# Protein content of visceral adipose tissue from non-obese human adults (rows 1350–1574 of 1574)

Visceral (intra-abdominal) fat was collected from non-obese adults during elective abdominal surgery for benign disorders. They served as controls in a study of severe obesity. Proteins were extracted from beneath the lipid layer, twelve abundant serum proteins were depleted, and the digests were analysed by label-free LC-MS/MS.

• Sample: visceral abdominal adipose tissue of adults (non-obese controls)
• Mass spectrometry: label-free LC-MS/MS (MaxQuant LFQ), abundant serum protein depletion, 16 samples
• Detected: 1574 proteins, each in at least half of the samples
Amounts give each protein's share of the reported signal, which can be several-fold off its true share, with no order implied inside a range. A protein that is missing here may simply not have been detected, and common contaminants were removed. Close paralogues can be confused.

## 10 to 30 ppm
Short/branched chain specific acyl-CoA dehydrogenase, mitochondrial (ACADSB); BolA-like protein 2 (BOLA2); Complement C1q subcomponent subunit C (C1QC); Cadherin-5 (CDH5); MICOS complex subunit MIC19 (CHCHD3); Charged multivesicular body protein 4b (CHMP4B); Chymase (CMA1); 2',3'-cyclic-nucleotide 3'-phosphodiesterase (CNP); Dolichyl-diphosphooligosaccharide--protein glycosyltransferase 48 kDa subunit (DDOST); Eukaryotic translation initiation factor 1 (EIF1/EIF1B); Protein 4.2 (EPB42); Mitochondrial fission 1 protein (FIS1); Grancalcin (GCA).
Guanylate kinase (GUK1); Heterochromatin protein 1-binding protein 3 (HP1BP3); Hippocalcin-like protein 1 (HPCAL1/HPCA); Immunoglobulin heavy constant mu (IGHM); Immunoglobulin kappa light chain (IGKC); Kinesin-1 heavy chain (KIF5B); Leucyl-cystinyl aminopeptidase (LNPEP); Protein LZIC (LZIC); Matrix-remodeling-associated protein 7 (MXRA7); Asparagine--tRNA ligase, cytoplasmic (NARS1); Neuronal growth regulator 1 (NEGR1); Phosphoglucomutase-like protein 5 (PGM5); Protein phosphatase 1A (PPM1A).
Phosphoserine aminotransferase (PSAT1); Ras-related protein Rab-18 (RAB18); Ras-related protein Rab-21 (RAB21); Retinol-binding protein 1 (RBP1); Rho-related GTP-binding protein RhoC (RHOC); Amino acid transporter heavy chain SLC3A2 (SLC3A2).

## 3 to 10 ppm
Actin-binding LIM protein 1 (ABLIM1); Acylphosphatase-2 (ACYP2); Aminoacyl tRNA synthase complex-interacting multifunctional protein 1 (AIMP1); Aldehyde dehydrogenase family 16 member A1 (ALDH16A1); Retinaldehyde dehydrogenase 3 (ALDH1A3); Fructose-bisphosphate aldolase B (ALDOB); Anoctamin-6 (ANO6); Aminopeptidase N (ANPEP); AP-1 complex subunit beta-1 (AP1B1); Methylthioribulose-1-phosphate dehydratase (APIP); DCC-interacting protein 13-alpha (APPL1); Aquaporin-1 (AQP1); Arginase-1 (ARG1); Ubiquitin-like-conjugating enzyme ATG3 (ATG3); ATP synthase subunit epsilon-like protein, mitochondrial (ATP5F1EP2/ATP5F1E); BAG family molecular chaperone regulator 3 (BAG3); ADP-ribosyl cyclase/cyclic ADP-ribose hydrolase 2 (BST1); Caprin-1 (CAPRIN1); CUGBP Elav-like family member 2 (CELF2); Chitinase domain-containing protein 1 (CHID1); Charged multivesicular body protein 1a (CHMP1A); Cold-inducible RNA-binding protein (CIRBP); Coatomer subunit alpha (COPA); Mast cell carboxypeptidase A (CPA3); Carboxypeptidase N catalytic chain (CPN1).
Protein CREG1 (CREG1); Protein disulfide isomerase CRELD1 (CRELD1); Cathepsin G (CTSG); DAZ-associated protein 1 (DAZAP1); Dynactin subunit 1 (DCTN1); Dynactin subunit 3 (DCTN3); DCN1-like protein 1 (DCUN1D1); ATP-dependent RNA helicase DDX19B (DDX19B); Dematin (DMTN); DnaJ homolog subfamily A member 1 (DNAJA1); DnaJ homolog subfamily A member 2 (DNAJA2); Dual specificity protein phosphatase 3 (DUSP3); 116 kDa U5 small nuclear ribonucleoprotein component (EFTUD2); Eukaryotic translation initiation factor 3 subunit A (EIF3A); Eukaryotic translation initiation factor 3 subunit B (EIF3B); Eukaryotic translation initiation factor 3 subunit F (EIF3F); Eukaryotic translation initiation factor 3 subunit H (EIF3H); Eukaryotic translation initiation factor 3 subunit I (EIF3I); Eukaryotic translation initiation factor 4E (EIF4E); Emerin (EMD); Alpha-endosulfine (ENSA); Bifunctional glutamate/proline--tRNA ligase (EPRS1); Extended synaptotagmin-2 (ESYT2); Protein FAM107B (FAM107B); Fetuin-B (FETUB).
Fibroblast growth factor 1 (FGF1); Flotillin-1 (FLOT1); Fibronectin (FN1); Fructosamine-3-kinase (FN3K); Folate receptor beta (FOLR2); Guanylate-binding protein 2 (GBP2); Golgi apparatus protein 1 (GLG1); Glutaredoxin-3 (GLRX3); Glycine N-acyltransferase (GLYAT); Guanine nucleotide-binding protein subunit beta-4 (GNB4); Guanine nucleotide-binding protein G(I)/G(S)/G(O) subunit gamma-5 (GNG5); Golgi reassembly-stacking protein 2 (GORASP2); Glycerol-3-phosphate dehydrogenase, mitochondrial (GPD2); COP9 signalosome complex subunit 1 (GPS1); Glutathione S-transferase A1 (GSTA1/GSTA3); Glycogenin-2 (GYG2); Factor VII-activating protease (HABP2); Hemoglobin subunit zeta (HBZ); Non-histone chromosomal protein HMG-14 (HMGN1); (3R)-3-hydroxyacyl-CoA dehydrogenase (HSD17B8); Heat shock protein beta-7 (HSPB7); Hypoxia up-regulated protein 1 (HYOU1); Gamma-interferon-inducible protein 16 (IFI16); Interleukin-18 (IL18); 2-hydroxyacyl-CoA lyase 2 (ILVBL).
Inositol-3-phosphate synthase 1 (ISYNA1); Integrin alpha-6 (ITGA6); GTPase KRas (KRAS/HRAS/NRAS); Mitochondrial proton/calcium exchanger protein (LETM1); LIM and calponin homology domains-containing protein 1 (LIMCH1); Leiomodin-1 (LMOD1); Leucine-rich repeat flightless-interacting protein 1 (LRRFIP1); Lysosomal alpha-mannosidase (MAN2B1); MAP7 domain-containing protein 1 (MAP7D1); Microtubule-associated protein tau (MAPT); Muscleblind-like protein 1 (MBNL1); Protein MIX23 (MIX23); Malectin (MLEC); Multimerin-2 (MMRN2); C-type mannose receptor 2 (MRC2); Large ribosomal subunit protein bL12m (MRPL12); Mitochondrial amidoxime-reducing component 1 (MTARC1); Mitochondrial amidoxime reducing component 2 (MTARC2); Protein LYRIC (MTDH); NEDD8-activating enzyme E1 regulatory subunit (NAE1); Nck-associated protein 1 (NCKAP1); Neudesin (NENF); NFU1 iron-sulfur cluster scaffold homolog, mitochondrial (NFU1); Non-POU domain-containing octamer-binding protein (NONO); Nuclear protein localization protein 4 homolog (NPLOC4).
Neuropilin-1 (NRP1); NudC domain-containing protein 1 (NUDCD1); Olfactomedin-like protein 3 (OLFML3); Dynamin-like GTPase OPA1, mitochondrial (OPA1); 5-oxoprolinase (OPLAH); Poly [ADP-ribose] polymerase 1 (PARP1); Pterin-4-alpha-carbinolamine dehydratase (PCBD1); Peflin (PEF1); PHD finger-like domain-containing protein 5A (PHF5A); Phosphatidylinositol-binding clathrin assembly protein (PICALM); 1-phosphatidylinositol 4,5-bisphosphate phosphodiesterase delta-1 (PLCD1); Plasminogen (PLG); Plasmalemma vesicle-associated protein (PLVAP); Protein phosphatase 1B (PPM1B); Protein phosphatase 1F (PPM1F); Protein phosphatase 1G (PPM1G); Serine/threonine-protein phosphatase PP1-alpha catalytic subunit (PPP1CA); Protein phosphatase 1 regulatory subunit 14A (PPP1R14A); Protein phosphatase 1 regulatory subunit 1A (PPP1R1A); Protein phosphatase inhibitor 2 (PPP1R2/PPP1R2B); Serine/threonine-protein phosphatase 5 (PPP5C); Vitamin K-dependent protein S (PROS1); 26S proteasome non-ATPase regulatory subunit 11 (PSMD11); 26S proteasome non-ATPase regulatory subunit 13 (PSMD13); 26S proteasome non-ATPase regulatory subunit 7 (PSMD7).
Prostaglandin F2 receptor negative regulator (PTGFRN); Putative peptidyl-tRNA hydrolase PTRHD1 (PTRHD1); Partner of Y14 and mago (PYM1); Ras-related protein Rab-5B (RAB5B); Ras-related protein Rap-1A (RAP1A); ATP-dependent DNA helicase Q1 (RECQL); Receptor expression-enhancing protein 5 (REEP5); Regucalcin (RGN); Ribonuclease 4 (RNASE4); Ribonuclease T2 (RNASET2); Large ribosomal subunit protein uL16 (RPL10/RPL10L); Large ribosomal subunit protein uL22 (RPL17); Large ribosomal subunit protein eL33 (RPL35A); Large ribosomal subunit protein uL30 (RPL7); Small ribosomal subunit protein eS10 (RPS10); Small ribosomal subunit protein uS17 (RPS11); Small ribosomal subunit protein eS17 (RPS17); Small ribosomal subunit protein uS5 (RPS2); Small ribosomal subunit protein eS28 (RPS28); Small ribosomal subunit protein eS7 (RPS7); Ras-related GTP-binding protein C (RRAGC/RRAGD); Ras-related protein R-Ras2 (RRAS2); Leukocyte elastase inhibitor (SERPINB1); Splicing factor 1 (SF1); Small glutamine-rich tetratricopeptide repeat-containing protein alpha (SGTA).
Serine hydroxymethyltransferase, mitochondrial (SHMT2); Thiamine transporter 2 (SLC19A3); Mitochondrial 2-oxoglutarate/malate carrier protein (SLC25A11); SLC35A4 upstream open reading frame protein (SLC35A4); Small nuclear ribonucleoprotein-associated protein N (SNRPN/SNRPB); Sorbitol dehydrogenase (SORD); Signal peptidase complex subunit 2 (SPCS2); Signal recognition particle 9 kDa protein (SRP9); Translocon-associated protein subunit alpha (SSR1); Translocon-associated protein subunit delta (SSR4); Syntaxin-binding protein 1 (STXBP1); Inactive C-alpha-formylglycine-generating enzyme 2 (SUMF2); Surfeit locus protein 4 (SURF4); Sushi domain-containing protein 2 (SUSD2); Switch-associated protein 70 (SWAP70); TATA-binding protein-associated factor 2N (TAF15); Thimet oligopeptidase (THOP1); Tropomodulin-3 (TMOD3); Nucleoprotein TPR (TPR); Multifunctional methyltransferase subunit TRM112-like protein (TRMT112); Translocator protein (TSPO); Tubulin alpha-1C chain (TUBA1C); Ubiquitin-like modifier-activating enzyme 6 (UBA6); Ubiquitin-associated protein 2-like (UBAP2L); NEDD8-conjugating enzyme Ubc12 (UBE2M).
UDP-glucose 6-dehydrogenase (UGDH); WASH complex subunit 2A (WASHC2A/WASHC2C); Zinc finger Ran-binding domain-containing protein 2 (ZRANB2).

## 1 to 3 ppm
NADPH oxidase 2 (CYBB); Death-associated protein 1 (DAP); DDRGK domain-containing protein 1 (DDRGK1); DnaJ homolog subfamily B member 1 (DNAJB1); Coagulation factor X (F10); GTPase IMAP family member 4 (GIMAP4); Interferon-induced protein with tetratricopeptide repeats 3 (IFIT3); LIM domain and actin-binding protein 1 (LIMA1); Nucleolar and coiled-body phosphoprotein 1 (NOLC1); PC4 and SFRS1-interacting protein (PSIP1); Large ribosomal subunit protein eL43 (RPL37A); Secernin-3 (SCRN3); Syndecan-2 (SDC2).
Splicing factor 3B subunit 2 (SF3B2).

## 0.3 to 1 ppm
ATPase inhibitor, mitochondrial (ATP5IF1).